**OPG082, Telomere-binding protein OPG082 in Vaccinia virus**

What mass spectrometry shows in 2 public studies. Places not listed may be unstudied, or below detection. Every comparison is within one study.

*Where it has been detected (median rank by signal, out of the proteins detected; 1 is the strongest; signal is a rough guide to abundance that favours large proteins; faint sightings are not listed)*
• HFFF-TERT fibroblasts (Homo sapiens with Vaccinia virus) [#3800 of 7200 (1 study)]

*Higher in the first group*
• vaccinia virus 4 h vs 18 h mock [human HFFF-TERT fibroblasts]: 1.9x (n=3)
• vaccinia virus 6 h vs 18 h mock [human HFFF-TERT fibroblasts]: 6.7x (n=3)
• vaccinia virus 8 h vs 18 h mock [human HFFF-TERT fibroblasts]: 11x (n=3)
• vaccinia virus 12 h vs 18 h mock [human HFFF-TERT fibroblasts]: 13x (n=3)
• vaccinia virus 18 h vs 18 h mock [human HFFF-TERT fibroblasts]: 15x (n=3)
• vvDD-IL15 vaccinia virus infection vs mock [human PANC-1 pancreatic carcinoma cells]: 6.3x (n=4)
• vvDD-IL2 vaccinia virus infection vs mock [human PANC-1 pancreatic carcinoma cells]: 5.3x (n=4)

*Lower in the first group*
• MG132 (from 2 h after infection) vs no MG132, in vaccinia virus infection at 12 h [human HFFF-TERT fibroblasts]: 1.3x (n=3)